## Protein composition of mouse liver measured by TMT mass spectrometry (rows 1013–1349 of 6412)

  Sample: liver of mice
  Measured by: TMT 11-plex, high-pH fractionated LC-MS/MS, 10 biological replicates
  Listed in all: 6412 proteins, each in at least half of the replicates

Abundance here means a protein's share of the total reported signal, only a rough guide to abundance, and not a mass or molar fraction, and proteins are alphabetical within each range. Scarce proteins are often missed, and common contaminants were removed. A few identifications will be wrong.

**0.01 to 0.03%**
Abca8b (ATP-binding cassette, sub-family A (ABC1), member 8b) [A2AM56]; Abcb7 (Iron-sulfur clusters transporter ABCB7, mitochondrial) [Q61102]; Abcd2 (ATP-binding cassette sub-family D member 2) [Q61285]; Abcf2 (Uncharacterized protein) [Q3UVI9]; Ablim1 (Actin-binding LIM protein 1) [E9QK41]; Acin1 (Apoptotic chromatin condensation inducer in the nucleus) [Q9JIX8]; Acp6 (Lysophosphatidic acid phosphatase type 6) [Q8BP40]; Acsl4 (Long-chain-fatty-acid--CoA ligase 4) [Q9QUJ7]; Actr1a (Alpha-centractin) [P61164]; Adh4 (All-trans-retinol dehydrogenase [NAD(+)] ADH4) [Q9QYY9]; Adss2 (Adenylosuccinate synthetase isozyme 2) [P46664]; Afg3l1 (Mitochondrial inner membrane m-AAA protease component AFG3L1) [Q920A7]; Afm (Afamin) [O89020]; Agmat (Guanidino acid hydrolase, mitochondrial) [A2AS89]; Agpat2 (1-acyl-sn-glycerol-3-phosphate acyltransferase) [Q059U0]; Ahsa1 (Uncharacterized protein) [Q3TL79]; Ahsg (Alpha-2-HS-glycoprotein) [P29699]; Aimp1 (Aminoacyl tRNA synthase complex-interacting multifunctional protein 1) [Q3UZG4]; Alcam (CD166 antigen) [Q61490]; Amt (Aminomethyltransferase, mitochondrial) [Q8CFA2]; Ankfy1 (Ankyrin repeat and FYVE domain containing 1) [B7ZP20]; Anxa4 (Annexin A4) [P97429]; Ap1m1 (AP-1 complex subunit mu-1) [P35585]; Apmap (Adipocyte plasma membrane-associated protein) [Q9D7N9]; Apoa4 (Apolipoprotein A-IV) [P06728]; Apoh (Beta-2-glycoprotein 1) [Q01339]; Arfgap2 (ADP-ribosylation factor GTPase-activating protein 2) [Q99K28].
Arfgef1 (Brefeldin A-inhibited guanine nucleotide-exchange protein 1) [G3X9K3]; Arhgdia (Rho GDP-dissociation inhibitor 1) [Q99PT1]; Arhgef12 (Rho guanine nucleotide exchange factor 12) [F8VQN6]; Arpc1a (Actin-related protein 2/3 complex subunit 1A) [Q9R0Q6]; Arpc1b (Actin-related protein 2/3 complex subunit) [Q91Z25]; Arpc4 (Actin-related protein 2/3 complex subunit 4) [P59999]; Arpc5 (Actin-related protein 2/3 complex subunit 5) [Q3TKM9]; Aspdh (Aspartate dehydrogenase domain-containing protein) [Q9DCQ2]; Aspg (60 kDa lysophospholipase) [A0JNU3]; Atg7 (Ubiquitin-like modifier-activating enzyme ATG7) [A0A0A0MQN4]; Atl2 (Atlastin-2) [Q6PA06]; Atl3 (Atlastin-3) [Q91YH5]; Atp2b1 (Plasma membrane calcium-transporting ATPase 1) [G5E829]; Atp6v1b2 (Uncharacterized protein) [A0A1S6GWG6]; Baiap2l1 (BAR/IMD domain-containing adapter protein 2-like 1) [Q9DBJ3]; Bckdhb (2-oxoisovalerate dehydrogenase subunit beta, mitochondrial) [Q6P3A8]; Blvra (Biliverdin reductase A) [Q9CY64]; C8a (Complement component C8 alpha chain) [Q8K182]; Cad (Multifunctional protein CAD) [B2RQC6]; Capn1 (Uncharacterized protein) [Q3TI07]; Caprin1 (Caprin-1) [Q60865]; Cbr4 (3-oxoacyl-[acyl-carrier-protein] reductase) [Q91VT4]; Ccar1 (Cell division cycle and apoptosis regulator protein 1) [Q8CH18]; Ccar2 (Cell cycle and apoptosis regulator protein 2) [Q8VDP4]; Ccdc25 (Coiled-coil domain-containing protein 25) [Q78PG9]; Ccdc47 (PAT complex subunit CCDC47) [Q9D024]; Cdc37 (Hsp90 co-chaperone Cdc37) [Q61081].
Cdc5l (Cell division cycle 5-like protein) [Q6A068]; Cdv3 (Protein CDV3) [Q4VAA2]; Ces2c (Acylcarnitine hydrolase) [Q91WG0]; Ces3b (Carboxylesterase 3B) [Q8VCU1]; Chchd3 (MICOS complex subunit Mic19) [Q9CRB9]; Clic4 (Chloride intracellular channel protein 4) [Q9QYB1]; Clint1 (Clathrin interactor 1) [Q5SUH7]; Clpp (ATP-dependent Clp protease proteolytic subunit, mitochondrial) [O88696]; Cmas (Cytidine monophospho-N-acetylneuraminic acid synthetase) [A0A0R4J0B4]; Cmpk1 (UMP-CMP kinase) [Q9DBP5]; Cnn3 (Calponin-3) [Q9DAW9]; Col6a1 (Collagen alpha-1(VI) chain) [Q04857]; Copg2 (Coatomer subunit gamma-2) [Q9QXK3]; Coq6 (Ubiquinone biosynthesis monooxygenase COQ6, mitochondrial) [Q8R1S0]; Coro7 (Coronin-7) [Q9D2V7]; Cpne3 (Copine-3) [Q8BT60]; Crat (Carnitine O-acetyltransferase) [P47934]; Cse1l (Exportin-2) [Q9ERK4]; Ctsh (Pro-cathepsin H) [P49935]; Ctsz (Cathepsin Z) [Q9WUU7]; Cul2 (MKIAA4106 protein) [Q571A2]; Cul5 (Cullin-5) [G3X914]; Cyp2c37 (Cytochrome P450 2C37) [P56654]; Cyp2d22 (Cytochrome P450, family 2, subfamily d, polypeptide 22) [Q91W87]; Cyp4a10 (Cytochrome P450 4A10) [O88833]; Cyp7b1 (Cytochrome P450 7B1) [Q60991]; Dcn (Decorin) [Q3UKR1].
Ddi2 (Protein DDI1 homolog 2) [A2ADY9]; Ddx23 (DEAD (Asp-Glu-Ala-Asp) box polypeptide 23) [D3Z0M9]; Ddx46 (Probable ATP-dependent RNA helicase DDX46) [Q569Z5]; Dera (Deoxyribose-phosphate aldolase) [Q91YP3]; Dhtkd1 (2-oxoadipate dehydrogenase complex component E1) [A2ATU0]; Dlg1 (Disks large homolog 1) [Q811D0]; Dnajb11 (DnaJ homolog subfamily B member 11) [Q99KV1]; Dnajb4 (DnaJ homolog subfamily B member 4) [Q9D832]; Dnajc13 (DnaJ heat shock protein family (Hsp40) member C13) [G3X922]; Dnpep (Aspartyl aminopeptidase) [Q3TVK3]; Dpysl2 (Dihydropyrimidinase-related protein 2) [O08553]; Dsg2 (Desmoglein-2) [O55111]; Dync1li1 (Cytoplasmic dynein 1 light intermediate chain 1) [Q8R1Q8]; Echdc3 (Enoyl-CoA hydratase domain-containing protein 3, mitochondrial) [Q9D7J9]; Eefsec (Selenocysteine-specific elongation factor) [Q9JHW4]; Ehd1 (EH-domain containing 1) [Q8K1X5]; Eif3e (Eukaryotic translation initiation factor 3 subunit E) [Q3UIG0]; Eif3g (Eukaryotic translation initiation factor 3 subunit G) [Q3THA0]; Eif3h (Eukaryotic translation initiation factor 3 subunit H) [Q5M9L0]; Eif3i (Eukaryotic translation initiation factor 3 subunit I) [Q9QZD9]; Elavl1 (ELAV-like protein 1) [P70372]; Eps15 (Epidermal growth factor receptor substrate 15) [P42567]; Erp29 (Endoplasmic reticulum resident protein 29) [P57759]; Erp44 (Endoplasmic reticulum resident protein 44) [Q9D1Q6]; Etf1 (Uncharacterized protein) [Q3TF02]; Etnk2 (Ethanolamine kinase 2) [A7MCT6]; Fabp2 (Fatty acid-binding protein, intestinal) [P55050].
Fabp4 (Fatty acid-binding protein, adipocyte) [P04117]; Fahd2a (Oxaloacetate tautomerase Fahd2a, mitochondrial) [Q3TC72]; Fam136a (Protein FAM136A) [Q9CR98]; Farsa (Phenylalanine--tRNA ligase alpha subunit) [Q8C0C7]; Fbl (rRNA 2'-O-methyltransferase fibrillarin) [P35550]; Fdx1 (Adrenodoxin, mitochondrial) [P46656]; Fkbp5 (Peptidyl-prolyl cis-trans isomerase FKBP5) [Q64378]; Flad1 (FAD synthase) [Q8R123]; Fubp1 (Far upstream element-binding protein 1) [Q3UUU2]; Fxr1 (RNA-binding protein FXR1) [Q61584]; G3bp2 (Uncharacterized protein) [Q3U6B1]; Galk1 (Galactokinase 1) [Q80UL3]; Galm (Galactose mutarotase) [Q8K157]; Gamt (Guanidinoacetate N-methyltransferase) [O35969]; Gcc2 (GRIP and coiled-coil domain-containing protein 2) [Q8CHG3]; Gch1 (GTP cyclohydrolase 1) [Q3U7P6]; Gck (Phosphotransferase) [Q5SVI6]; Gclm (Glutamate--cysteine ligase regulatory subunit) [O09172]; Gdi1 (Rab GDP dissociation inhibitor alpha) [P50396]; Glg1 (Golgi apparatus protein 1) [Q61543]; Glrx3 (Glutaredoxin-3) [Q9CQM9]; Glyctk (Glycerate kinase) [A0A0R4J1H2]; Gmppb (Mannose-1-phosphate guanylyltransferase catalytic subunit beta) [Q8BTZ7]; Gnai2 (Guanine nucleotide-binding protein G(i) subunit alpha-2) [P08752]; Gnpnat1 (Glucosamine 6-phosphate N-acetyltransferase) [Q9JK38]; Gpcpd1 (Glycerophosphocholine phosphodiesterase GPCPD1) [Q8C0L9]; Gpx4 (Phospholipid hydroperoxide glutathione peroxidase GPX4) [O70325].
Gsdmd (Gasdermin-D) [Q9D8T2]; Gsn (Gelsolin) [P13020]; Gsr (Glutathione reductase, mitochondrial) [P47791]; Gsta4 (Glutathione S-transferase A4) [P24472]; Gstm3 (Glutathione S-transferase Mu 3) [P19639]; Gstm6 (Glutathione S-transferase Mu 6) [O35660]; Gtf2i (General transcription factor II-I) [Q9ESZ8]; H1-0 (Histone H1.0) [P10922]; H3-5 (Histone H3.3C) [P02301]; Hbb-b2 (Beta-2-globin) [Q54AH9]; Hebp1 (Heme-binding protein 1) [Q9R257]; Hint2 (Histidine triad nucleotide binding protein 2) [Q5M9J2]; Hmox2 (Heme oxygenase 2) [O70252]; Hnrnpa1 (Uncharacterized protein) [Q3UK83]; Hnrnpab (Heterogeneous nuclear ribonucleoprotein A/B, isoform CRA_c) [Q544Z3]; Hnrnpf (Heterogeneous nuclear ribonucleoprotein F) [Q9Z2X1]; Hnrnpul1 (Heterogeneous nuclear ribonucleoprotein U-like protein 1) [Q8VDM6]; Hook3 (Protein Hook homolog 3) [Q8BUK6]; Hprt1 (Hypoxanthine-guanine phosphoribosyltransferase) [P00493]; Hrg (Histidine-rich glycoprotein) [A0A0R4J039]; Idh3b (Isocitrate dehydrogenase) [Q91VA7]; Idi1 (Isopentenyl-diphosphate Delta-isomerase 1) [G3XA48]; Ifih1 (Melanoma differentiation-associated protein 5) [D2CGM4]; Ilf2 (Uncharacterized protein) [Q3UXI9]; Ilf3 (Interleukin enhancer-binding factor 3) [Q9Z1X4]; Ilk (Scaffold protein ILK) [O55222]; Impa1 (Inositol-1-monophosphatase) [Q3U5R8].
Impdh2 (Inosine-5'-monophosphate dehydrogenase) [Q3U9N8]; Inhca (Inhibitor of carbonic anhydrase) [Q9DBD0]; Insr (Tyrosine-protein kinase receptor) [M4TKR7]; Ipo5 (Importin-5) [Q8BKC5]; Isoc2a (Isochorismatase domain-containing protein 2A) [P85094]; Itgb1 (Integrin beta-1) [P09055]; Itih2 (Inter-alpha trypsin inhibitor, heavy chain 2) [G3X977]; Itsn1 (Intersectin-1) [E9Q0N0]; Kif21a (Kinesin-like protein KIF21A) [E9Q0J5]; Krt19 (Keratin, type I cytoskeletal 19) [P19001]; Kyat1 (Kynurenine--oxoglutarate transaminase 1) [Q8BTY1]; Lrba (Lipopolysaccharide-responsive and beige-like anchor protein) [E9Q3Y4]; Lrpap1 (Uncharacterized protein) [A0A1S6GWI9]; Lrrc47 (Leucine-rich repeat-containing protein 47) [E9PV22]; Lrrc59 (Leucine-rich repeat-containing protein 59) [Q922Q8]; Lrrfip1 (Leucine-rich repeat flightless-interacting protein 1) [Q3UZ39]; Mat2a (S-adenosylmethionine synthase) [Q99J57]; Mecr (Enoyl-[acyl-carrier-protein] reductase, mitochondrial) [Q9DCS3]; Mettl7a1 (MCG20149, isoform CRA_a) [Q8C6B0]; mKIAA0617 (MKIAA0617 protein) [Q6ZQ84]; Mlec (Malectin) [Q6ZQI3]; Mogs (Uncharacterized protein) [Q3U026]; Mprip (Myosin phosphatase Rho-interacting protein) [P97434]; Mrpl37 (Large ribosomal subunit protein mL37) [Q921S7]; Mrps22 (Small ribosomal subunit protein mS22) [Q9CXW2]; Mta2 (Uncharacterized protein) [Q3TZP3]; Mug2 (Murinoglobulin-2) [P28666].
Myh14 (Myosin-14) [K3W4R2]; Myl6 (MCG140959, isoform CRA_a) [Q642K0]; Myo1e (Unconventional myosin-Ie) [E9Q634]; Nags (N-acetylglutamate synthase, mitochondrial) [Q8R4H7]; Nckap1 (Nck-associated protein 1) [A2AS98]; Ndufa13 (NADH dehydrogenase [ubiquinone] 1 alpha subcomplex subunit 13) [Q9ERS2]; Ndufa7 (NADH dehydrogenase [ubiquinone] 1 alpha subcomplex subunit 7) [Q9Z1P6]; Ndufab1 (Acyl carrier protein) [Q3TJG2]; Ndufaf1 (Complex I intermediate-associated protein 30, mitochondrial) [A0A0R4J081]; Ndufv3 (NADH dehydrogenase [ubiquinone] flavoprotein 3, mitochondrial) [Q3U422]; Nfs1 (Cysteine desulfurase) [Q9Z1J3]; Nln (Neurolysin, mitochondrial) [Q91YP2]; Nolc1 (Nucleolar and coiled-body phosphoprotein 1) [A0A286YDA2]; Nrd1 (Nardilysin, N-arginine dibasic convertase, NRD convertase 1) [A2A9Q2]; Nsfl1c (NSFL1 cofactor p47) [Q9CZ44]; Nsun2 (Uncharacterized protein) [A0A1S6GWH4]; Nt5c3a (Cytosolic 5'-nucleotidase 3A) [Q9D020]; Nudt12 (NAD-capped RNA hydrolase NUDT12) [Q9DCN1]; Nudt7 (Peroxisomal coenzyme A diphosphatase NUDT7) [Q99P30]; Nup210 (Nuclear pore membrane glycoprotein 210) [Q9QY81]; Nup98 (Nuclear pore complex protein Nup98-Nup96) [A0A1B0GSX7]; Ogt (UDP-N-acetylglucosamine--peptide N-acetylglucosaminyltransferase 110 kDa subunit) [Q8CGY8]; Osbp (Oxysterol-binding protein 1) [Q3B7Z2]; Osbpl1a (Oxysterol-binding protein-related protein 1) [Q91XL9]; OTTMUSWSBG00059279 (Proteasome activator complex subunit 2) [A0A1G5SJA5]; Pafah1b1 (Platelet-activating factor acetylhydrolase IB subunit alpha) [Q5SW18]; Pbld1 (Phenazine biosynthesis-like domain-containing protein 1) [K3W4L7].
Pdhx (Pyruvate dehydrogenase protein X component, mitochondrial) [Q8BKZ9]; Pdlim5 (PDZ and LIM domain protein 5) [Q8CI51]; Pds5b (Sister chromatid cohesion protein PDS5 homolog B) [F8WHU5]; Pdxdc1 (MCG129810, isoform CRA_c) [A0A0R4J034]; Pex5 (Peroxisomal targeting signal 1 receptor) [O09012]; Pfas (Phosphoribosylformylglycinamidine synthase) [Q5SUR0]; Pfkl (ATP-dependent 6-phosphofructokinase, liver type) [P12382]; Pgls (6-phosphogluconolactonase) [Q9CQ60]; Pi4ka (Phosphatidylinositol 4-kinase alpha) [E9Q3L2]; Picalm (MKIAA4114 protein) [Q570Z8]; Pkp2 (Plakophilin-2) [Q9CQ73]; Plxnb2 (Plexin-B2) [B2RXS4]; Pmm2 (Phosphomannomutase) [Q545N8]; Pmpcb (Mitochondrial-processing peptidase subunit beta) [Q9CXT8]; Pnn (Pinin) [Q3TUQ5]; Ppa2 (Inorganic pyrophosphatase 2, mitochondrial) [Q91VM9]; Ppcs (Phosphopantothenate--cysteine ligase) [Q8VDG5]; Ppm1b (Ppm1b protein) [Q99NF7]; Ppp1r12a (Protein phosphatase 1 regulatory subunit 12A) [Q9DBR7]; Prkar1a (Uncharacterized protein) [Q3TYK4]; Prpf19 (Pre-mRNA-processing factor 19) [Q99KP6]; Prps1l3 (Phosphoribosyl pyrophosphate synthetase 1-like 3) [G3UXL2]; Prrc2c (Protein PRRC2C) [Q3TLH4]; Psap (Uncharacterized protein) [Q3TIT5]; Psma2 (Proteasome subunit alpha type-2) [P49722]; Psmb2 (Proteasome subunit beta type-2) [Q9R1P3]; Psmb7 (Proteasome subunit beta type-7) [P70195].
Pter (N-acetyltaurine hydrolase) [Q60866]; Ptges2 (Prostaglandin E synthase 2) [Q8BWM0]; Ptgr2 (Prostaglandin reductase 2) [Q8VDQ1]; Ptpn11 (Tyrosine-protein phosphatase non-receptor type 11) [P35235]; Ptprd (Receptor-type tyrosine-protein phosphatase delta) [Q64487]; Puf60 (Poly(U)-binding-splicing factor PUF60) [Q3UEB3]; Pura (Transcriptional activator protein Pur-alpha) [P42669]; Rab11b (RAS oncogene family protein) [A0A068BFR3]; Rab2a (RAB2, member RAS oncogene family) [Q0PD65]; Rabggta (Geranylgeranyl transferase type-2 subunit alpha) [Q9JHK4]; Rac1 (RAS-related C3 botulinum substrate 1, isoform CRA_a) [Q3TLP8]; Rad23b (UV excision repair protein RAD23 homolog B) [P54728]; Raly (RNA-binding protein Raly) [Q64012]; Rapgef4 (MKIAA4040 protein) [Q571A8]; Rbm14 (RNA-binding protein 14) [Q8C2Q3]; Rbm25 (RNA-binding protein 25) [B2RY56]; Rbm47 (RNA-binding protein 47) [Q91WT8]; Rmdn1 (Regulator of microtubule dynamics protein 1) [Q9DCV4]; Rpl14 (Large ribosomal subunit protein eL14) [Q9CR57]; Rpl24 (Large ribosomal subunit protein eL24) [Q8BP67]; Rpl27 (Large ribosomal subunit protein eL27) [P61358]; Rpl28 (Large ribosomal subunit protein eL28) [Q5M9J8]; Rpl29 (Large ribosomal subunit protein eL29) [P47915]; Rpl30 (Large ribosomal subunit protein eL30) [Q58DZ3]; Rpl34 (Large ribosomal subunit protein eL34) [Q9D1R9]; Rps17 (Uncharacterized protein) [Q8BT90]; Rps24 (40S ribosomal protein S24) [Q9CQK2].
Rps25 (Small ribosomal subunit protein eS25) [P62852]; Rsu1 (Ras suppressor protein 1) [Q9D031]; RTRAF (RNA transcription, translation and transport factor protein) [Q9CQE8]; Ruvbl1 (RuvB-like helicase) [Q3U1C2]; Sart3 (Spliceosome associated factor 3, U4/U6 recycling protein) [Q9JLI8]; Scarb2 (Lysosome membrane protein 2) [O35114]; Scly (Selenocysteine lyase) [A0A0R4J069]; Scrn2 (Secernin-2) [Q8VCA8]; Sec22b (Vesicle-trafficking protein SEC22b) [O08547]; Septin2 (Septin-2) [P42208]; Sf3a1 (Splicing factor 3A subunit 1) [Q8K4Z5]; Sf3a3 (Splicing factor 3A subunit 3) [Q9D554]; Sf3b1 (Splicing factor 3B subunit 1) [G5E866]; Sf3b2 (Splicing factor 3B subunit 2) [Q3UJB0]; Skic3 (Superkiller complex protein 3) [F8VPK0]; Skp1a (S-phase kinase-associated protein 1) [Q3TL58]; Slc25a12 (Electrogenic aspartate/glutamate antiporter SLC25A12, mitochondrial) [Q8BH59]; Slc25a23 (Mitochondrial adenyl nucleotide antiporter SLC25A23) [Q6GQS1]; Slmap (Sarcolemmal membrane-associated protein) [Q3URD3]; Smarca5 (SWI/SNF-related matrix-associated actin-dependent regulator of chromatin subfamily A member 5) [Q91ZW3]; Smarcc2 (SWI/SNF complex subunit SMARCC2) [Q6PDG5]; Snrpd2 (Small nuclear ribonucleoprotein Sm D2) [Q14AF6]; Sntb1 (Beta-1-syntrophin) [Q99L88]; Snx1 (Uncharacterized protein) [Q3U4S1]; Sod1 (Superoxide dismutase [Cu-Zn]) [P08228]; Son (Protein SON) [H9KV00]; Sorbs1 (Sorbin and SH3 domain-containing protein 1) [E9QNA7].
Spag9 (C-Jun-amino-terminal kinase-interacting protein 4) [Q58A65]; Spcs2 (Signal peptidase complex subunit 2) [A0A140LJ01]; Srm (Spermidine synthase) [Q64674]; Srrm2 (Serine/arginine repetitive matrix protein 2) [Q8BTI8]; Srsf3 (Serine/arginine-rich splicing factor 3) [P84104]; Stab2 (Scavenger receptor FEEL-2a) [E5RKF9]; Stat3 (Signal transducer and activator of transcription 3) [P42227]; Strap (Serine/threonine kinase receptor associated protein) [B2RUC7]; Stt3a (Uncharacterized protein) [A0A1S6GWK0]; Taco1 (Translational activator of cytochrome c oxidase 1) [Q8K0Z7]; Taok3 (Serine/threonine-protein kinase TAO3) [Q8BYC6]; Tardbp (MCG16669, isoform CRA_b) [Q544R5]; Tbc1d8b (TBC1 domain family member 8B) [A3KGB4]; Tecr (Very-long-chain enoyl-CoA reductase) [Q9CY27]; Thop1 (Thimet oligopeptidase) [A0A0R4IZY0]; Tmed10 (Transmembrane emp24 domain-containing protein 10) [Q9D1D4]; Tmem214 (Transmembrane protein 214) [Q8BM55]; Tnpo1 (Transportin-1) [Q8BFY9]; Tpmt (Thiopurine S-methyltransferase) [A0A0R4J018]; Tpp1 (Tripeptidyl-peptidase 1) [O89023]; Tpt1 (Translationally-controlled tumor protein) [P63028]; Tubb2a (Tubulin beta-2A chain) [Q7TMM9]; Ugt1a9 (UDP-glucuronosyltransferase 1A9) [Q62452]; Ugt2b35 (UDP-glucuronosyltransferase) [Q8BJL9]; Urah (5-hydroxyisourate hydrolase) [A0A0A0MQC3]; Usp10 (Ubiquitin carboxyl-terminal hydrolase 10) [P52479]; Usp14 (Ubiquitin carboxyl-terminal hydrolase 14) [Q9JMA1].
Usp24 (Ubiquitin carboxyl-terminal hydrolase 24) [E9PV45]; Usp47 (Ubiquitin carboxyl-terminal hydrolase 47) [A0A1L1SV73]; Usp7 (Ubiquitin carboxyl-terminal hydrolase 7) [E9PXY8]; Vps13d (Vacuolar protein sorting 13D) [B1ART2]; Wars1 (Tryptophan--tRNA ligase, cytoplasmic) [P32921]; Washc5 (WASH complex subunit 5) [Q8C2E7]; Xpnpep1 (X-prolyl aminopeptidase (Aminopeptidase P) 1, soluble, isoform CRA_b) [Q3UE92]; Ybx1 (Y-box-binding protein 1) [P62960]; Yme1l1 (ATP-dependent zinc metalloprotease YME1L1) [O88967]; Ywhab (14-3-3 protein beta/alpha) [Q9CQV8]; Ywhag (14-3-3 protein gamma subtype) [A8IP69]; Ywhah (14-3-3 protein eta) [P68510]; Zc3h15 (Zinc finger CCCH domain-containing protein 15) [Q3TIV5].